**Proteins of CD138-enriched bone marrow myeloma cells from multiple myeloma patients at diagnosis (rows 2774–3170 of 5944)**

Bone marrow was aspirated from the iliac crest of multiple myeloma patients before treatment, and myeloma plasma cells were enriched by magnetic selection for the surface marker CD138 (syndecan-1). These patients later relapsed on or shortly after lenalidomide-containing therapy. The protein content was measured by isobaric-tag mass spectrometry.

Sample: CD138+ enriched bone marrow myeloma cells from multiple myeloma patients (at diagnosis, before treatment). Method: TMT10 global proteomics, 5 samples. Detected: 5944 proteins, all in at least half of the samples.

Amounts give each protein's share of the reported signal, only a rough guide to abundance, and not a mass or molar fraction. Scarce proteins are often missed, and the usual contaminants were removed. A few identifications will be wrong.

rank,gene,accession,protein,abundance (ppm)
2774,RRM1,P23921,Ribonucleoside-diphosphate reductase large subunit,80
2775,SP1,P08047,Transcription factor Sp1,80
2776,NCBP1,Q09161,Nuclear cap-binding protein subunit 1,80
2777,PPP2R5A,Q15172,Serine/threonine-protein phosphatase 2A 56 kDa regulatory subunit alpha isoform,80
2778,TAOK1,Q7L7X3,Serine/threonine-protein kinase TAO1,80
2779,SLC2A1,P11166,"Solute carrier family 2, facilitated glucose transporter member 1",80
2780,RETN,Q9HD89,Resistin,80
2781,NGDN,Q8NEJ9,Neuroguidin,80
2782,GP1BB,P13224,Platelet glycoprotein Ib beta chain,80
2783,VPS39,Q96JC1,Vam6/Vps39-like protein,80
2784,CTBS,Q01459,Di-N-acetylchitobiase,80
2785,CBR4,Q8N4T8,3-oxoacyl-[acyl-carrier-protein] reductase,80
2786,RRM2,P31350,Ribonucleoside-diphosphate reductase subunit M2,80
2787,CFL2,Q9Y281,Cofilin-2,80
2788,CDK5,Q00535,Cyclin-dependent kinase 5,80
2789,TUBGCP3,Q96CW5,Gamma-tubulin complex component 3,80
2790,CMC4,P56277,Cx9C motif-containing protein 4,80
2791,RBM4/RBM4B,Q9BWF3,RNA-binding protein 4,80
2792,SPN,P16150,Leukosialin,80
2793,PPP1CC,P36873,Serine/threonine-protein phosphatase PP1-gamma catalytic subunit,80
2794,STX7,O15400,Syntaxin-7,79
2795,CDC27,P30260,Cell division cycle protein 27 homolog,79
2796,SCAF8,Q9UPN6,SR-related and CTD-associated factor 8,79
2797,LACTB,P83111,"Serine beta-lactamase-like protein LACTB, mitochondrial",79
2798,BABAM2,Q9NXR7,BRISC and BRCA1-A complex member 2,79
2799,PDCD5,O14737,Programmed cell death protein 5,79
2800,AFG2A,Q8NB90,ATPase family gene 2 protein homolog A,79
2801,EIF3F,O00303,Eukaryotic translation initiation factor 3 subunit F,79
2802,TRAPPC3,O43617,Trafficking protein particle complex subunit 3,79
2803,PCTP,Q9UKL6,Phosphatidylcholine transfer protein,79
2804,MRM3,Q9HC36,"rRNA methyltransferase 3, mitochondrial",79
2805,RDH11/RDH12,Q8TC12,Retinol dehydrogenase 11,79
2806,AKAP1,Q92667,"A-kinase anchor protein 1, mitochondrial",79
2807,USF2,Q15853,Upstream stimulatory factor 2,78
2808,TRAPPC6B,Q86SZ2,Trafficking protein particle complex subunit 6B,78
2809,EPX,P11678,Eosinophil peroxidase,78
2810,TM9SF2,Q99805,Transmembrane 9 superfamily member 2,78
2811,STAT5A,P42229,Signal transducer and activator of transcription 5A,78
2812,BROX,Q5VW32,BRO1 domain-containing protein BROX,78
2813,PQBP1,O60828,Polyglutamine-binding protein 1,78
2814,BPHL,Q86WA6,Serine hydrolase BPHL,78
2815,UMAD1,C9J7I0,UBAP1-MVB12-associated (UMA)-domain containing protein 1,78
2816,MAP1B/MAP1A,P46821,Microtubule-associated protein 1B,78
2817,ASPSCR1,Q9BZE9,Tether containing UBX domain for GLUT4,78
2818,PDCL3,Q9H2J4,Phosducin-like protein 3,78
2819,NUMB,P49757,Protein numb homolog,78
2820,ECHDC1,Q9NTX5,Ethylmalonyl-CoA decarboxylase,78
2821,RP2,O75695,Protein XRP2,78
2822,YTHDC1,Q96MU7,YTH domain-containing protein 1,78
2823,GMEB2/GMEB1,Q9UKD1,Glucocorticoid modulatory element-binding protein 2,78
2824,HDDC2,Q7Z4H3,5'-deoxynucleotidase HDDC2,78
2825,MORC3,Q14149,MORC family CW-type zinc finger protein 3,78
2826,NDUFA8,P51970,NADH dehydrogenase [ubiquinone] 1 alpha subcomplex subunit 8,78
2827,VAMP7,P51809,Vesicle-associated membrane protein 7,78
2828,INTS9,Q9NV88,Integrator complex subunit 9,77
2829,SH3GL1/SH3GL2,Q99961,Endophilin-A2,77
2830,RNASE3,P12724,Eosinophil cationic protein,77
2831,VPS26B,Q4G0F5,Vacuolar protein sorting-associated protein 26B,77
2832,MRPS6,P82932,Small ribosomal subunit protein bS6m,77
2833,STX17,P56962,Syntaxin-17,77
2834,HAX1,O00165,HCLS1-associated protein X-1,77
2835,PPP2R1B,P30154,Serine/threonine-protein phosphatase 2A 65 kDa regulatory subunit A beta isoform,77
2836,AGO1,Q9UL18,Protein argonaute-1,77
2837,BAG1,Q99933,BAG family molecular chaperone regulator 1,77
2838,ILVBL,A1L0T0,2-hydroxyacyl-CoA lyase 2,77
2839,JAK1,P23458,Tyrosine-protein kinase JAK1,77
2840,TTC4,O95801,Tetratricopeptide repeat protein 4,77
2841,EMILIN1,Q9Y6C2,EMILIN-1,77
2842,APOOL,Q6UXV4,MICOS complex subunit MIC27,77
2843,GPALPP1,Q8IXQ4,GPALPP motifs-containing protein 1,77
2844,CMPK2,Q5EBM0,"UMP-CMP kinase 2, mitochondrial",77
2845,LRRK1,Q38SD2,Leucine-rich repeat serine/threonine-protein kinase 1,77
2846,PRKAA1/PRKAA2,Q13131,5'-AMP-activated protein kinase catalytic subunit alpha-1,76
2847,ACAP1,Q15027,"Arf-GAP with coiled-coil, ANK repeat and PH domain-containing protein 1",76
2848,GTF2F1,P35269,General transcription factor IIF subunit 1,76
2849,PCID2,Q5JVF3,PCI domain-containing protein 2,76
2850,MRPL22,Q9NWU5,Large ribosomal subunit protein uL22m,76
2851,PSPH,P78330,Phosphoserine phosphatase,76
2852,UBE2L6,O14933,Ubiquitin/ISG15-conjugating enzyme E2 L6,76
2853,ODF2,Q5BJF6,Outer dense fiber protein 2,76
2854,BAZ2A,Q9UIF9,Bromodomain adjacent to zinc finger domain protein 2A,76
2855,SHPK,Q9UHJ6,Sedoheptulokinase,76
2856,CTSS,P25774,Cathepsin S,76
2857,LARP4B,Q92615,La-related protein 4B,76
2858,RIOX1,Q9H6W3,Ribosomal oxygenase 1,76
2859,SETDB1,Q15047,Histone-lysine N-methyltransferase SETDB1,76
2860,HK2,P52789,Hexokinase-2,76
2861,EIF2B5,Q13144,Translation initiation factor eIF2B subunit epsilon,76
2862,URB1,O60287,Nucleolar pre-ribosomal-associated protein 1,76
2863,ATP5MJ,P56378,"ATP synthase F(0) complex subunit j, mitochondrial",76
2864,ZNF326,Q5BKZ1,DBIRD complex subunit ZNF326,76
2865,ABI1,Q8IZP0,Abl interactor 1,76
2866,SURF1,Q15526,Surfeit locus protein 1,76
2867,NDUFS6,O75380,"NADH dehydrogenase [ubiquinone] iron-sulfur protein 6, mitochondrial",76
2868,MTMR12,Q9C0I1,Myotubularin-related protein 12,76
2869,ZMYND8,Q9ULU4,MYND-type zinc finger-containing chromatin reader ZMYND8,76
2870,APOE,P02649,Apolipoprotein E,76
2871,INTS3,Q68E01,Integrator complex subunit 3,76
2872,COQ5,Q5HYK3,"2-methoxy-6-polyprenyl-1,4-benzoquinol methylase, mitochondrial",75
2873,SRGN,P10124,Serglycin,75
2874,TBC1D13,Q9NVG8,TBC1 domain family member 13,75
2875,RETSAT,Q6NUM9,"All-trans-retinol 13,14-reductase",75
2876,WAPL,Q7Z5K2,Wings apart-like protein homolog,75
2877,PATL1,Q86TB9,Protein PAT1 homolog 1,75
2878,CCDC127,Q96BQ5,Coiled-coil domain-containing protein 127,75
2879,COPS6,Q7L5N1,COP9 signalosome complex subunit 6,75
2880,NMRAL1,Q9HBL8,NmrA-like family domain-containing protein 1,75
2881,SIL1,Q9H173,Nucleotide exchange factor SIL1,75
2882,YIPF3,Q9GZM5,Protein YIPF3,75
2883,TOMM20,Q15388,Mitochondrial import receptor subunit TOM20 homolog,75
2884,STK26,Q9P289,Serine/threonine-protein kinase 26,75
2885,PRAM1,Q96QH2,PML-RARA-regulated adapter molecule 1,75
2886,RNPS1,Q15287,RNA-binding protein with serine-rich domain 1,75
2887,GBP5/GBP3,Q96PP8,Guanylate-binding protein 5,75
2888,METTL3,Q86U44,N(6)-adenosine-methyltransferase catalytic subunit METTL3,75
2889,PIEZO1,Q92508,Piezo-type mechanosensitive ion channel component 1,75
2890,THTPA,Q9BU02,Thiamine-triphosphatase,75
2891,RAMAC,Q9BTL3,RNA guanine-N7 methyltransferase activating subunit,75
2892,FBXO22,Q8NEZ5,F-box only protein 22,75
2893,CDK12,Q9NYV4,Cyclin-dependent kinase 12,75
2894,NDRG1,Q92597,Protein NDRG1,74
2895,ARMC8,Q8IUR7,Armadillo repeat-containing protein 8,74
2896,SRCAP,Q6ZRS2,Helicase SRCAP,74
2897,RPAP3,Q9H6T3,RNA polymerase II-associated protein 3,74
2898,NDUFS7,O75251,"NADH dehydrogenase [ubiquinone] iron-sulfur protein 7, mitochondrial",74
2899,TIA1,P31483,Cytotoxic granule associated RNA binding protein TIA1,74
2900,BLNK,Q8WV28,B-cell linker protein,74
2901,CSNK2A3/CSNK2A1,Q8NEV1,Casein kinase II subunit alpha 3,74
2902,POLR3C,Q9BUI4,DNA-directed RNA polymerase III subunit RPC3,74
2903,NELFA,Q9H3P2,Negative elongation factor A,74
2904,UBXN1,Q04323,UBX domain-containing protein 1,74
2905,TNFAIP3,P21580,Tumor necrosis factor alpha-induced protein 3,74
2906,TMEM63A,O94886,Mechanosensitive cation channel TMEM63A,74
2907,SLC4A1AP,Q9BWU0,Kanadaptin,74
2908,HBG2,P69892,Hemoglobin subunit gamma-2,74
2909,TRAPPC12,Q8WVT3,Trafficking protein particle complex subunit 12,74
2910,NDUFB1,O75438,NADH dehydrogenase [ubiquinone] 1 beta subcomplex subunit 1,74
2911,PSTPIP1,O43586,Proline-serine-threonine phosphatase-interacting protein 1,74
2912,INSR,P06213,Insulin receptor,74
2913,SNF8,Q96H20,Vacuolar-sorting protein SNF8,74
2914,CEP290,O15078,Centrosomal protein of 290 kDa,74
2915,RELA,Q04206,Transcription factor p65,74
2916,PRPSAP1/PRPSAP2,Q14558,Phosphoribosyl pyrophosphate synthase-associated protein 1,74
2917,RDH13,Q8NBN7,Retinol dehydrogenase 13,74
2918,NIT1,Q86X76,Deaminated glutathione amidase,73
2919,ITGAL,P20701,Integrin alpha-L,73
2920,NT5C2,P49902,Cytosolic purine 5'-nucleotidase,73
2921,ERI3,O43414,ERI1 exoribonuclease 3,73
2922,ELP2,Q6IA86,Elongator complex protein 2,73
2923,MRPL14,Q6P1L8,Large ribosomal subunit protein uL14m,73
2924,TNFAIP8,O95379,Tumor necrosis factor alpha-induced protein 8,73
2925,IRF3,Q14653,Interferon regulatory factor 3,73
2926,TIMM10,P62072,Mitochondrial import inner membrane translocase subunit Tim10,73
2927,STAM,Q92783,Signal transducing adapter molecule 1,73
2928,PHKG2/PHKG1,P15735,"Phosphorylase b kinase gamma catalytic chain, liver/testis isoform",73
2929,MAGEC1,O60732,Melanoma-associated antigen C1,73
2930,CORO1B,Q9BR76,Coronin-1B,73
2931,KATNA1,O75449,Katanin p60 ATPase-containing subunit A1,73
2932,VAMP3/VAMP2/VAMP1,Q15836,Vesicle-associated membrane protein 3,73
2933,PPAN,Q9NQ55,Suppressor of SWI4 1 homolog,73
2934,ARL2,P36404,ADP-ribosylation factor-like protein 2,73
2935,SPTBN2,O15020,"Spectrin beta chain, non-erythrocytic 2",73
2936,NID1,P14543,Nidogen-1,73
2937,UBAC1,Q9BSL1,Ubiquitin-associated domain-containing protein 1,73
2938,COBLL1,Q53SF7,Cordon-bleu protein-like 1,73
2939,H1-3,P16402,Histone H1.3,73
2940,CNOT2,Q9NZN8,CCR4-NOT transcription complex subunit 2,73
2941,ZNHIT6,Q9NWK9,Box C/D snoRNA protein 1,73
2942,ANAPC7,Q9UJX3,Anaphase-promoting complex subunit 7,73
2943,PPP3R1/PPP3R2,P63098,Calcineurin subunit B type 1,72
2944,USE1,Q9NZ43,Vesicle transport protein USE1,72
2945,MTIF2,P46199,"Translation initiation factor IF-2, mitochondrial",72
2946,PPME1,Q9Y570,Protein phosphatase methylesterase 1,72
2947,MRPS23,Q9Y3D9,Small ribosomal subunit protein mS23,72
2948,RBBP9,O75884,Serine hydrolase RBBP9,72
2949,CMC1,Q7Z7K0,COX assembly mitochondrial protein homolog,72
2950,STAT2,P52630,Signal transducer and activator of transcription 2,72
2951,UQCRH/UQCRHL,P07919,"Cytochrome b-c1 complex subunit 6, mitochondrial",72
2952,AGFG1,P52594,Arf-GAP domain and FG repeat-containing protein 1,72
2953,ITGA2,P17301,Integrin alpha-2,72
2954,ARMC1,Q9NVT9,Armadillo repeat-containing protein 1,72
2955,S100P,P25815,Protein S100-P,72
2956,LARP4,Q71RC2,La-related protein 4,72
2957,STX18,Q9P2W9,Syntaxin-18,72
2958,NDUFA13,Q9P0J0,NADH dehydrogenase [ubiquinone] 1 alpha subcomplex subunit 13,72
2959,SUN1,O94901,SUN domain-containing protein 1,72
2960,CLMN,Q96JQ2,Calmin,72
2961,ORC2,Q13416,Origin recognition complex subunit 2,72
2962,SNTB1,Q13884,Beta-1-syntrophin,72
2963,H2AC21,Q8IUE6,Histone H2A type 2-B,72
2964,RESF1,Q9HCM1,Retroelement silencing factor 1,72
2965,GCLM,P48507,Glutamate--cysteine ligase regulatory subunit,72
2966,UBA7,P41226,Ubiquitin-like modifier-activating enzyme 7,71
2967,TRAPPC13,A5PLN9,Trafficking protein particle complex subunit 13,71
2968,MBD1,Q9UIS9,Methyl-CpG-binding domain protein 1,71
2969,CCDC93,Q567U6,Coiled-coil domain-containing protein 93,71
2970,CTPS2,Q9NRF8,CTP synthase 2,71
2971,HPCAL1/HPCA/NCALD,P37235,Hippocalcin-like protein 1,71
2972,COG7,P83436,Conserved oligomeric Golgi complex subunit 7,71
2973,RNASEH2B,Q5TBB1,Ribonuclease H2 subunit B,71
2974,CTNNA1,P35221,Catenin alpha-1,71
2975,SPOUT1,Q5T280,28S rRNA (uridine-N(3))-methyltransferase,71
2976,THOC5,Q13769,THO complex subunit 5,71
2977,SP140L,Q9H930,Nuclear body protein SP140-like protein,71
2978,ZC3H7B,Q9UGR2,Zinc finger CCCH domain-containing protein 7B,71
2979,L1RE1/KIF20B,Q9UN81,LINE-1 retrotransposable element ORF1 protein,71
2980,MLYCD,O95822,"Malonyl-CoA decarboxylase, mitochondrial",71
2981,RENBP,P51606,N-acylglucosamine 2-epimerase,71
2982,ADGRE5/ADGRE2,P48960,Adhesion G protein-coupled receptor E5,71
2983,GRIN2C,Q14957,"Glutamate receptor ionotropic, NMDA 2C",71
2984,IDI1/IDI2,Q13907,Isopentenyl-diphosphate Delta-isomerase 1,71
2985,ATE1,O95260,Arginyl-tRNA--protein transferase 1,71
2986,PDPK1/PDPK2P,O15530,3-phosphoinositide-dependent protein kinase 1,71
2987,FRYL/FRY,O94915,Protein furry homolog-like,70
2988,ZHX2,Q9Y6X8,Zinc fingers and homeoboxes protein 2,70
2989,MTPAP,Q9NVV4,"Poly(A) RNA polymerase, mitochondrial",70
2990,CDC40,O60508,Pre-mRNA-processing factor 17,70
2991,ANPEP,P15144,Aminopeptidase N,70
2992,NUDT19,A8MXV4,Acyl-coenzyme A diphosphatase NUDT19,70
2993,DYNC1LI2,O43237,Cytoplasmic dynein 1 light intermediate chain 2,70
2994,SYF2,O95926,Pre-mRNA-splicing factor SYF2,70
2995,SAP30L,Q9HAJ7,Histone deacetylase complex subunit SAP30L,70
2996,RPF1,Q9H9Y2,Ribosome production factor 1,70
2997,INTS11,Q5TA45,Integrator complex subunit 11,70
2998,BCL2L15,Q5TBC7,Bcl-2-like protein 15,70
2999,SIRT2,Q8IXJ6,NAD-dependent protein deacetylase sirtuin-2,70
3000,DMTN,Q08495,Dematin,70
3001,SETD1A,O15047,Histone-lysine N-methyltransferase SETD1A,70
3002,CALCOCO2,Q13137,Calcium-binding and coiled-coil domain-containing protein 2,70
3003,RASA3,Q14644,Ras GTPase-activating protein 3,70
3004,DPF2/DPF1,Q92785,Zinc finger protein ubi-d4,70
3005,NCAPG,Q9BPX3,Condensin complex subunit 3,70
3006,FN3K,Q9H479,Fructosamine-3-kinase,70
3007,VPS52,Q8N1B4,Vacuolar protein sorting-associated protein 52 homolog,70
3008,GGA3,Q9NZ52,ADP-ribosylation factor-binding protein GGA3,70
3009,APOBEC3G,Q9HC16,DNA dC->dU-editing enzyme APOBEC-3G,70
3010,CDK9,P50750,Cyclin-dependent kinase 9,70
3011,TUBB6,Q9BUF5,Tubulin beta-6 chain,70
3012,NEXN,Q0ZGT2,Nexilin,70
3013,TRIM56/CCDC85B,Q9BRZ2,E3 ubiquitin-protein ligase TRIM56,70
3014,RCL1,Q9Y2P8,RNA 3'-terminal phosphate cyclase-like protein,70
3015,DGUOK,Q16854,"Deoxyguanosine kinase, mitochondrial",70
3016,DDX31,Q9H8H2,ATP-dependent DNA helicase DDX31,70
3017,GCLC,P48506,Glutamate--cysteine ligase catalytic subunit,70
3018,TRIP13,Q15645,Pachytene checkpoint protein 2 homolog,70
3019,EXOC4,Q96A65,Exocyst complex component 4,70
3020,PPP6R1,Q9UPN7,Serine/threonine-protein phosphatase 6 regulatory subunit 1,69
3021,RFC5,P40937,Replication factor C subunit 5,69
3022,RALBP1,Q15311,RalA-binding protein 1,69
3023,RASGRP2,Q7LDG7,RAS guanyl-releasing protein 2,69
3024,PURB,Q96QR8,Transcriptional regulator protein Pur-beta,69
3025,HNRNPH2,P55795,Heterogeneous nuclear ribonucleoprotein H2,69
3026,PARP10,Q53GL7,Protein mono-ADP-ribosyltransferase PARP10,69
3027,CYB5R3,P00387,NADH-cytochrome b5 reductase 3,69
3028,NDUFB9,Q9Y6M9,NADH dehydrogenase [ubiquinone] 1 beta subcomplex subunit 9,69
3029,ALYREF,Q86V81,THO complex subunit 4,69
3030,SEC61G,P60059,Protein transport protein Sec61 subunit gamma,69
3031,NELFCD,Q8IXH7,Negative elongation factor C/D,69
3032,YARS2,Q9Y2Z4,"Tyrosine--tRNA ligase, mitochondrial",69
3033,MRPS33,Q9Y291,Small ribosomal subunit protein mS33,69
3034,COMMD4,Q9H0A8,COMM domain-containing protein 4,69
3035,SEC11A/SEC11B,P67812,Signal peptidase complex catalytic subunit SEC11A,69
3036,CAPN7,Q9Y6W3,Calpain-7,69
3037,DIPK1A,Q5T7M9,Divergent protein kinase domain 1A,69
3038,P2RX1,P51575,P2X purinoceptor 1,69
3039,IFT27,Q9BW83,Intraflagellar transport protein 27 homolog,68
3040,NF1,P21359,Neurofibromin,68
3041,DCTN4,Q9UJW0,Dynactin subunit 4,68
3042,OAS3,Q9Y6K5,2'-5'-oligoadenylate synthase 3,68
3043,TMCC2,O75069,Transmembrane and coiled-coil domains protein 2,68
3044,YKT6,O15498,Synaptobrevin homolog YKT6,68
3045,UBE2D3,P61077,Ubiquitin-conjugating enzyme E2 D3,68
3046,PRPF38B,Q5VTL8,Pre-mRNA-splicing factor 38B,68
3047,CHDH,Q8NE62,"Choline dehydrogenase, mitochondrial",68
3048,CAMSAP2,Q08AD1,Calmodulin-regulated spectrin-associated protein 2,68
3049,NDUFAF4,Q9P032,NADH dehydrogenase [ubiquinone] 1 alpha subcomplex assembly factor 4,68
3050,QKI,Q96PU8,KH domain-containing RNA-binding protein QKI,68
3051,FCRLA,Q7L513,Fc receptor-like A,68
3052,GC,P02774,Vitamin D-binding protein,68
3053,H6PD,O95479,GDH/6PGL endoplasmic bifunctional protein,68
3054,PACS1,Q6VY07,Phosphofurin acidic cluster sorting protein 1,68
3055,BCR,P11274,Breakpoint cluster region protein,68
3056,HIP1R,O75146,Huntingtin-interacting protein 1-related protein,68
3057,CIAO2A,Q9H5X1,Cytosolic iron-sulfur assembly component 2A,67
3058,POLR2M/MYZAP,P0CAP2,DNA-directed RNA polymerase II subunit GRINL1A,67
3059,NGLY1,Q96IV0,Peptide-N(4)-(N-acetyl-beta-glucosaminyl)asparagine amidase,67
3060,IRAK4,Q9NWZ3,Interleukin-1 receptor-associated kinase 4,67
3061,DHODH,Q02127,"Dihydroorotate dehydrogenase (quinone), mitochondrial",67
3062,NFYC,Q13952,Nuclear transcription factor Y subunit gamma,67
3063,ZBTB38,Q8NAP3,Zinc finger and BTB domain-containing protein 38,67
3064,SHTN1,A0MZ66,Shootin-1,67
3065,ACAD10,Q6JQN1,Acyl-CoA dehydrogenase family member 10,67
3066,MAOB,P27338,Amine oxidase [flavin-containing] B,67
3067,TUBG1/TUBG2,P23258,Tubulin gamma-1 chain,67
3068,CHMP2A,O43633,Charged multivesicular body protein 2a,67
3069,TWF1,Q12792,Twinfilin-1,67
3070,CETN2/CETN1,P41208,Centrin-2,67
3071,BANK1,Q8NDB2,B-cell scaffold protein with ankyrin repeats,67
3072,ARHGAP15,Q53QZ3,Rho GTPase-activating protein 15,67
3073,DENND3,A2RUS2,DENN domain-containing protein 3,67
3074,ANKLE2,Q86XL3,Ankyrin repeat and LEM domain-containing protein 2,67
3075,SLC1A5,Q15758,Neutral amino acid transporter B(0),67
3076,COG6,Q9Y2V7,Conserved oligomeric Golgi complex subunit 6,67
3077,RIOX2,Q8IUF8,Ribosomal oxygenase 2,66
3078,PLBD1,Q6P4A8,Phospholipase B-like 1,66
3079,CST7,O76096,Cystatin-F,66
3080,MTF2,Q9Y483,Metal-response element-binding transcription factor 2,66
3081,VCAM1,P19320,Vascular cell adhesion protein 1,66
3082,PHC3,Q8NDX5,Polyhomeotic-like protein 3,66
3083,RBM3,P98179,RNA-binding protein 3,66
3084,TRAPPC4,Q9Y296,Trafficking protein particle complex subunit 4,66
3085,MRPS34,P82930,Small ribosomal subunit protein mS34,66
3086,DERL1,Q9BUN8,Derlin-1,66
3087,BCAT2,O15382,"Branched-chain-amino-acid aminotransferase, mitochondrial",66
3088,GPHN,Q9NQX3,Gephyrin,66
3089,NADK,O95544,NAD kinase,66
3090,STK38,Q15208,Serine/threonine-protein kinase 38,66
3091,IFIT2,P09913,Interferon-induced protein with tetratricopeptide repeats 2,66
3092,RING1,Q06587,E3 ubiquitin-protein ligase RING1,66
3093,RRAGA/RRAGB,Q7L523,Ras-related GTP-binding protein A,66
3094,SH3BGRL3,Q9H299,SH3 domain-binding glutamic acid-rich-like protein 3,66
3095,GHITM,Q9H3K2,Growth hormone-inducible transmembrane protein,66
3096,SLC12A4,Q9UP95,Solute carrier family 12 member 4,66
3097,NCK1,P16333,SH2/SH3 adapter protein NCK1,66
3098,A1BG,P04217,Alpha-1B-glycoprotein,66
3099,NDUFA5,Q16718,NADH dehydrogenase [ubiquinone] 1 alpha subcomplex subunit 5,66
3100,UPP1,Q16831,Uridine phosphorylase 1,66
3101,GSK3B,P49841,Glycogen synthase kinase-3 beta,66
3102,ZNF207,O43670,BUB3-interacting and GLEBS motif-containing protein ZNF207,66
3103,ATXN2,Q99700,Ataxin-2,66
3104,GMIP,Q9P107,GEM-interacting protein,66
3105,RSF1,Q96T23,Remodeling and spacing factor 1,66
3106,LIN7C/LIN7B,Q9NUP9,Protein lin-7 homolog C,66
3107,RBIS,Q8N0T1,Ribosomal biogenesis factor,66
3108,REEP6,Q96HR9,Receptor expression-enhancing protein 6,65
3109,POGZ,Q7Z3K3,Pogo transposable element with ZNF domain,65
3110,EXOSC4,Q9NPD3,Exosome complex component RRP41,65
3111,MAP2K1,Q02750,Dual specificity mitogen-activated protein kinase kinase 1,65
3112,DAG1,Q14118,Dystroglycan 1,65
3113,GNS,P15586,N-acetylglucosamine-6-sulfatase,65
3114,PPM1F,P49593,Protein phosphatase 1F,65
3115,APAF1,O14727,Apoptotic protease-activating factor 1,65
3116,FCER1G,P30273,High affinity immunoglobulin epsilon receptor subunit gamma,65
3117,FXR2,P51116,RNA-binding protein FXR2,65
3118,MIX23,Q4VC31,Protein MIX23,65
3119,ZCCHC8,Q6NZY4,Zinc finger CCHC domain-containing protein 8,65
3120,TIGAR,Q9NQ88,"Fructose-2,6-bisphosphatase TIGAR",65
3121,SKAP2,O75563,Src kinase-associated phosphoprotein 2,65
3122,DPEP1,P16444,Dipeptidase 1,65
3123,SMAP2,Q8WU79,Stromal membrane-associated protein 2,65
3124,CCDC91,Q7Z6B0,Coiled-coil domain-containing protein 91,65
3125,PRKAG1,P54619,5'-AMP-activated protein kinase subunit gamma-1,65
3126,HGH1,Q9BTY7,Protein HGH1 homolog,65
3127,BDH1,Q02338,"D-beta-hydroxybutyrate dehydrogenase, mitochondrial",65
3128,MYLK,Q15746,"Myosin light chain kinase, smooth muscle",65
3129,ROMO1,P60602,Reactive oxygen species modulator 1,65
3130,GPR108,Q9NPR9,Protein GPR108,65
3131,TAF6,P49848,Transcription initiation factor TFIID subunit 6,65
3132,RAB35,Q15286,Ras-related protein Rab-35,65
3133,UNC13D,Q70J99,Protein unc-13 homolog D,65
3134,SLC7A5/SLC7A7/SLC7A6,Q01650,Large neutral amino acids transporter small subunit 1,65
3135,RTN4,Q9NQC3,Reticulon-4,65
3136,TBC1D23,Q9NUY8,TBC1 domain family member 23,65
3137,HSDL1,Q3SXM5,Inactive hydroxysteroid dehydrogenase-like protein 1,65
3138,DDX60/DDX60L,Q8IY21,Probable ATP-dependent RNA helicase DDX60,65
3139,STX8,Q9UNK0,Syntaxin-8,65
3140,ZC3HC1,Q86WB0,Zinc finger C3HC-type protein 1,65
3141,PIKFYVE,Q9Y2I7,1-phosphatidylinositol 3-phosphate 5-kinase,64
3142,DYNLL1/DYNLL2,P63167,"Dynein light chain 1, cytoplasmic",64
3143,POLA1,P09884,DNA polymerase alpha catalytic subunit,64
3144,TBCEL,Q5QJ74,Tubulin-specific chaperone cofactor E-like protein,64
3145,PIN1,Q13526,Peptidyl-prolyl cis-trans isomerase NIMA-interacting 1,64
3146,RNF181,Q9P0P0,E3 ubiquitin-protein ligase RNF181,64
3147,PPP2R5D,Q14738,Serine/threonine-protein phosphatase 2A 56 kDa regulatory subunit delta isoform,64
3148,CIZ1,Q9ULV3,Cip1-interacting zinc finger protein,64
3149,NOP14,P78316,Nucleolar protein 14,64
3150,UBL4A,P11441,Ubiquitin-like protein 4A,64
3151,CENPF,P49454,Centromere protein F,64
3152,DMAP1,Q9NPF5,DNA methyltransferase 1-associated protein 1,64
3153,CASP8,Q14790,Caspase-8,64
3154,GFM2,Q969S9,"Ribosome-releasing factor 2, mitochondrial",64
3155,INTS4,Q96HW7,Integrator complex subunit 4,64
3156,CREB1/CREM,P16220,Cyclic AMP-responsive element-binding protein 1,64
3157,CAAP1,Q9H8G2,Caspase activity and apoptosis inhibitor 1,64
3158,RBBP5,Q15291,Retinoblastoma-binding protein 5,64
3159,ACP1,P24666,Low molecular weight phosphotyrosine protein phosphatase,64
3160,ACSS1,Q9NUB1,"Acetyl-coenzyme A synthetase 2-like, mitochondrial",64
3161,SLAMF7,Q9NQ25,SLAM family member 7,64
3162,PRCC,Q92733,Proline-rich protein PRCC,64
3163,RPRD2,Q5VT52,Regulation of nuclear pre-mRNA domain-containing protein 2,64
3164,BRIX1,Q8TDN6,Ribosome biogenesis protein BRX1 homolog,64
3165,ENOPH1,Q9UHY7,Enolase-phosphatase E1,64
3166,C18orf32,Q8TCD1,UPF0729 protein C18orf32,64
3167,TOMM22,Q9NS69,Mitochondrial import receptor subunit TOM22 homolog,64
3168,CARD8,Q9Y2G2,Caspase recruitment domain-containing protein 8,64
3169,GRSF1,Q12849,G-rich sequence factor 1,64
3170,CD40,P25942,Tumor necrosis factor receptor superfamily member 5,64